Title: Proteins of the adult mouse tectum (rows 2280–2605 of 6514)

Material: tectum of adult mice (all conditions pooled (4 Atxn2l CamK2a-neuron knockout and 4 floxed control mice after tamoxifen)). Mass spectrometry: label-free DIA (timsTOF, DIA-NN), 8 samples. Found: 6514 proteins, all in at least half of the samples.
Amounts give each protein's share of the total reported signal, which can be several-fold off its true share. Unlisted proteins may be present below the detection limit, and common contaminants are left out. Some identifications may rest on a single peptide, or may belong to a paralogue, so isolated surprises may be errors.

2280. CAMSAP2	53 ppm
2281. ABLIM1	52 ppm
2282. DIP2C	52 ppm
2283. LHPP	52 ppm
2284. NISCH	52 ppm
2285. DNAJA3	52 ppm
2286. SLC25A27	52 ppm
2287. PLXNB2	52 ppm
2288. TBCK	52 ppm
2289. PLPPR3	52 ppm
2290. UPRT	52 ppm
2291. MAP4K4	52 ppm
2292. SYT6	52 ppm
2293. RAB31	52 ppm
2294. KATNAL1	52 ppm
2295. FIBP	52 ppm
2296. SHANK1	52 ppm
2297. CUL4A	52 ppm
2298. TRAPPC3	52 ppm
2299. PNN	52 ppm
2300. FRG1	52 ppm
2301. EDIL3	52 ppm
2302. PLS1	52 ppm
2303. TMCO1	52 ppm
2304. REXO2	52 ppm
2305. SVOP	52 ppm
2306. ENPP4	52 ppm
2307. EIF3F	52 ppm
2308. CAMSAP1	51 ppm
2309. EXOC3	51 ppm
2310. FRRS1L	51 ppm
2311. DAAM2	51 ppm
2312. SORBS2	51 ppm
2313. PPTC7	51 ppm
2314. TTBK1	51 ppm
2315. DLGAP3	51 ppm
2316. OGFRL1	51 ppm
2317. CHMP5	51 ppm
2318. VMP1	51 ppm
2319. CPNE2	51 ppm
2320. PIANP	51 ppm
2321. NECAB1	51 ppm
2322. TRAPPC6B	51 ppm
2323. DDX23	51 ppm
2324. PTPRS	51 ppm
2325. SCG3	51 ppm
2326. RAB30	51 ppm
2327. MRPL39	51 ppm
2328. TPH2	51 ppm
2329. ACYP2	51 ppm
2330. HTT	51 ppm
2331. DDHD1	51 ppm
2332. RASGRF1	51 ppm
2333. DHDH	50 ppm, seen in 7 of 8
2334. ERI3	50 ppm
2335. ITIH2	50 ppm
2336. GABARAP	50 ppm
2337. ADAM11	50 ppm
2338. RAB3GAP2	50 ppm
2339. MPP3	50 ppm
2340. ARMC8	50 ppm
2341. SEC24A	50 ppm
2342. CPSF6	50 ppm
2343. PTPRD	50 ppm
2344. PHKA1	50 ppm
2345. CSDC2	50 ppm
2346. POLR2E	50 ppm
2347. ZNF512	50 ppm
2348. PIN4	50 ppm
2349. DGKB	50 ppm
2350. OSGEP	50 ppm
2351. SRSF10	50 ppm
2352. COA3	50 ppm, seen in 7 of 8
2353. ATXN10	50 ppm
2354. PANK4	50 ppm
2355. SNX30	50 ppm
2356. PPP1R13B	50 ppm
2357. TRAPPC9	50 ppm
2358. FGB	50 ppm
2359. RCAN2	50 ppm
2360. CLIC1	50 ppm
2361. ERO1A	50 ppm
2362. KCMF1	50 ppm
2363. GOLGA7	50 ppm
2364. RAD21	50 ppm
2365. NT5E	49 ppm
2366. NAMPT	49 ppm
2367. KCNQ2	49 ppm
2368. FNTA	49 ppm
2369. tmem263, Cation/H+ exchanger protein 2 from Oreochromis niloticus	49 ppm
2370. TXNDC5	49 ppm
2371. RAPGEF2	49 ppm
2372. MON2	49 ppm
2373. TAOK2	49 ppm
2374. SDHD	49 ppm
2375. RAB4B	49 ppm
2376. SRRM2	49 ppm
2377. FRMD8	49 ppm
2378. NANP	49 ppm
2379. PPM1G	49 ppm
2380. TMEM11	49 ppm
2381. ACOT13	49 ppm, seen in 7 of 8
2382. KSR1	49 ppm
2383. DAB2IP	49 ppm
2384. MLF2	49 ppm
2385. CLVS1	49 ppm
2386. MTMR10	49 ppm
2387. PRDX4	49 ppm
2388. GPC1	49 ppm
2389. EPHB2	49 ppm
2390. GTPBP1	49 ppm
2391. AFDN	49 ppm
2392. CNTNAP4	49 ppm
2393. TMCC2	49 ppm
2394. MIGA2	49 ppm
2395. NRXN2	49 ppm
2396. GRM7	49 ppm
2397. RIT2	48 ppm
2398. REPS1	48 ppm
2399. SYT5	48 ppm
2400. WWP1	48 ppm
2401. SSBP1	48 ppm
2402. CDK17	48 ppm
2403. PPP6C	48 ppm
2404. FGFR1OP2	48 ppm
2405. CCDC85A	48 ppm
2406. HAPLN2	48 ppm
2407. CDC37L1	48 ppm
2408. ABCB6	48 ppm
2409. RWDD1	48 ppm
2410. HECTD4	48 ppm
2411. TCERG1	48 ppm
2412. FERMT3	48 ppm, seen in 7 of 8
2413. PREX1	48 ppm
2414. PPFIA4	48 ppm
2415. OCIAD2	48 ppm
2416. PIK3R1	48 ppm
2417. GFUS	48 ppm
2418. FAAH	48 ppm
2419. UCHL5	48 ppm
2420. TUSC3	48 ppm
2421. ATP9A	48 ppm
2422. FLII	48 ppm
2423. ABI2	48 ppm
2424. CHERP	48 ppm
2425. COPZ1	48 ppm
2426. EPB41	48 ppm
2427. GLT1D1	48 ppm, seen in 7 of 8
2428. VPS37C	48 ppm
2429. STXBP5	48 ppm
2430. SPECC1	48 ppm
2431. FNTB	48 ppm
2432. COBLL1	47 ppm
2433. SHC3	47 ppm
2434. PPIP5K2	47 ppm
2435. CLCN4	47 ppm
2436. ARHGAP23	47 ppm
2437. SH3KBP1	47 ppm
2438. GNA12	47 ppm
2439. TTC9	47 ppm
2440. TESC	47 ppm
2441. UPF3B	47 ppm
2442. ATRN	47 ppm
2443. EDNRB	47 ppm, seen in 6 of 8
2444. CTTNBP2	47 ppm
2445. ADGRB1	47 ppm
2446. WASHC4	47 ppm
2447. TECPR1	47 ppm
2448. OSBPL9	47 ppm
2449. IDE	47 ppm
2450. AK5	47 ppm
2451. RNF114	47 ppm
2452. LYPLA1	47 ppm
2453. PSMD8	47 ppm
2454. SV2C	47 ppm
2455. SPOCK2	47 ppm
2456. TSN	47 ppm
2457. STAU1	47 ppm
2458. ARHGEF9	47 ppm
2459. EPS15	47 ppm
2460. EDC3	47 ppm
2461. ARL8A	47 ppm
2462. ATP5IF1	46 ppm, seen in 5 of 8
2463. RBBP9	46 ppm
2464. EMC7	46 ppm
2465. ATG7	46 ppm
2466. MYLK	46 ppm
2467. UBE2B	46 ppm
2468. CAPN5	46 ppm
2469. CUEDC2	46 ppm
2470. CARS1	46 ppm
2471. PDK1	46 ppm
2472. ATG2B	46 ppm
2473. TRAPPC12	46 ppm, seen in 7 of 8
2474. P4HA1	46 ppm
2475. RPTOR	46 ppm
2476. VPS53	46 ppm
2477. NF2	46 ppm
2478. PI4K2A	46 ppm
2479. TTC39C	46 ppm
2480. RAB4A	46 ppm
2481. TOP2B	46 ppm
2482. LRRFIP2	46 ppm
2483. NPL	46 ppm
2484. PRKCI	46 ppm
2485. ATG16L1	46 ppm
2486. AP1S1	46 ppm
2487. GFM1	46 ppm
2488. ISCA1	46 ppm
2489. SORT1	46 ppm
2490. PSME3	45 ppm
2491. PICK1	45 ppm
2492. HNMT	45 ppm, seen in 7 of 8
2493. GK2	45 ppm
2494. CNOT9	45 ppm
2495. AQP4	45 ppm
2496. DDX46	45 ppm
2497. SORCS3	45 ppm
2498. PLCL2	45 ppm
2499. OCRL	45 ppm
2500. RCN1	45 ppm
2501. TMEM178B, Transmembrane protein 178B isoform X1 from Lepidothrix coronata	45 ppm
2502. MAGI3	45 ppm
2503. EMC3	45 ppm
2504. TMEM63B	45 ppm
2505. KIFBP	45 ppm
2506. DYNLT1	45 ppm
2507. TCP11L1	45 ppm
2508. TMED2	45 ppm
2509. MAP1S	45 ppm, seen in 7 of 8
2510. RGS3	45 ppm
2511. MRPS25	45 ppm
2512. PSMD5	45 ppm
2513. CEPT1	45 ppm
2514. HIKESHI	45 ppm
2515. CDK14	45 ppm
2516. FNBP1L	45 ppm
2517. FBXO22	45 ppm, seen in 7 of 8
2518. LAMA1	45 ppm
2519. SLC25A19	45 ppm, seen in 7 of 8
2520. TRMT5	45 ppm, seen in 7 of 8
2521. GOLGA3	45 ppm
2522. GMDS	45 ppm
2523. MSRB2	45 ppm
2524. YLPM1	45 ppm
2525. GNAI3	45 ppm
2526. GYG1	45 ppm
2527. ARFGEF3	45 ppm
2528. YME1L1	44 ppm
2529. COL4A2	44 ppm
2530. TNPO1	44 ppm
2531. ILK	44 ppm
2532. UQCC2	44 ppm
2533. CCDC22	44 ppm
2534. ACTG2	44 ppm
2535. SESTD1	44 ppm
2536. PEF1	44 ppm
2537. OSBPL6	44 ppm
2538. MRPL10	44 ppm, seen in 5 of 8
2539. BLVRB	44 ppm
2540. TMOD1	44 ppm
2541. ATXN2L	44 ppm
2542. PITHD1	44 ppm
2543. VPS11	44 ppm
2544. NUFIP2	44 ppm
2545. PRORSD1P	44 ppm
2546. IPO9	44 ppm
2547. MED28	44 ppm, seen in 7 of 8
2548. SF3B3	44 ppm
2549. PMPCB	44 ppm
2550. PIP4P1	44 ppm
2551. WBP11	44 ppm
2552. ABCE1	44 ppm
2553. ZNF326	44 ppm
2554. ANXA3	44 ppm
2555. NIT1	44 ppm
2556. KATNB1	44 ppm
2557. MICALL1	44 ppm
2558. GMPPB	44 ppm
2559. IDI1	44 ppm
2560. DIAPH1	44 ppm
2561. BSDC1	44 ppm
2562. FAM171A2, Family with sequence similarity 171 member A2 from Macaca nemestrina	43 ppm
2563. TRAPPC10	43 ppm
2564. CNOT1	43 ppm
2565. PNPO	43 ppm
2566. PTEN	43 ppm
2567. EIF3M	43 ppm
2568. MARK4	43 ppm
2569. FBL	43 ppm
2570. SRPRA	43 ppm
2571. TNPO3	43 ppm
2572. EPB41L4A	43 ppm, seen in 6 of 8
2573. LMAN2	43 ppm
2574. PKIA	43 ppm
2575. NKIRAS2	43 ppm
2576. ZNF330	43 ppm
2577. ACSL4	43 ppm
2578. MRPS23	43 ppm
2579. GATM	43 ppm
2580. ISCA2	43 ppm
2581. DOCK9	43 ppm
2582. NCK1	43 ppm
2583. HYCC2	43 ppm
2584. OBI1	43 ppm
2585. BAG5	43 ppm
2586. PPP2R2D	43 ppm
2587. EFR3A	43 ppm
2588. ATP1B3	43 ppm
2589. CARMIL3	43 ppm
2590. NID1	43 ppm
2591. GATAD2B	43 ppm
2592. BZW1	43 ppm
2593. KCND3	43 ppm
2594. HSPG2	43 ppm
2595. MRPL48	43 ppm
2596. DMD	43 ppm
2597. FBXO3	43 ppm
2598. BTBD8	43 ppm
2599. SLC39A10	43 ppm
2600. SELENOT	43 ppm
2601. SART3	42 ppm
2602. CCM2	42 ppm
2603. LYPD1	42 ppm
2604. PPIG	42 ppm
2605. SRGAP2	42 ppm